## PF3D7_1226900, Parasitophorous vacuolar protein 2 in Plasmodium falciparum

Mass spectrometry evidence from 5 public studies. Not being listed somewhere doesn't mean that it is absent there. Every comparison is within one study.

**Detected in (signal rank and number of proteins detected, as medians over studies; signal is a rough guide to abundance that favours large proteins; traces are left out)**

* asexual blood stage (Plasmodium falciparum with Homo sapiens) | no. 830 of 5900 (1 study)
* gametocytes | no. 720 of 4300 (1 study)
* cultured cells | no. 1000 of 3800 (2 studies, 660 to 1400)
* cultured cells (Plasmodium falciparum with Homo sapiens) | no. 1100 of 2500 (1 study)
* stage V gametocytes | no. 1600 of 2300 (1 study)